# Acyl-acyl carrier protein thioesterase ATL3, chloroplastic (ALT3) in Arabidopsis thaliana [Q8W583]

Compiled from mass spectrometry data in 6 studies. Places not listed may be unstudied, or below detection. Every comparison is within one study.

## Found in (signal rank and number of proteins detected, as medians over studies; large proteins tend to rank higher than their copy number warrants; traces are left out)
seed: no. 2000 of 7800 (1 study)
leaf: no. 2100 of 4300 (1 study)
whole plant: no. 4400 of 10000 (1 study)

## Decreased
seeds of Arabidopsis thaliana accession Col-0 | imbibed (48 h) vs after-ripened seeds, monosomal fraction | 5.1x (n=3)
Arabidopsis thaliana Col-0 plants | nitrogen starvation vs control with nitrogen | 2.5x (n=4)
Arabidopsis thaliana plants | nitrogen starvation vs control with nitrogen, in atg5 knockout | 2.3x (n=4)
Arabidopsis thaliana plants | nitrogen starvation vs control with nitrogen, in atg7 knockout | 2.6x (n=4)

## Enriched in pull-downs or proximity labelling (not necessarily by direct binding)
AtGRP7 RNA-bait pull-downs from nuclear protein extract of Arabidopsis thaliana seedlings vs empty-bead pull-downs from nuclear protein extract of Arabidopsis thaliana seedlings | AtGRP7 RNA bait pull-down vs empty beads | 7.4x (n=4)